**rny – Ribonuclease Y, Bacteroides thetaiotaomicron**

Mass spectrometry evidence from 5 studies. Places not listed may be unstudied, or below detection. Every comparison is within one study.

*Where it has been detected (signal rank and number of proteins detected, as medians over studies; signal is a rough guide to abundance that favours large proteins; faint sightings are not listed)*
* cultured cells — #270 of 1900 (4 studies, 180 to 330)
* cultured cells (Bacteroides thetaiotaomicron with Agathobacter rectalis) — #400 of 2000 (1 study)

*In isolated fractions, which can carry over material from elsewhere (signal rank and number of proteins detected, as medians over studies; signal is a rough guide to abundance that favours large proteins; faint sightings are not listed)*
* cultured cells, membranes — #150 of 3200 (1 study)

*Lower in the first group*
* rokA (glucokinase) deletion vs wild type — whole cells of Bacteroides thetaiotaomicron VPI-5482 — 1.7x (n=5)
* rokA deletion in ppGpp0 background vs ppGpp0 alone — whole cells of Bacteroides thetaiotaomicron VPI-5482 — 1.6x (n=6)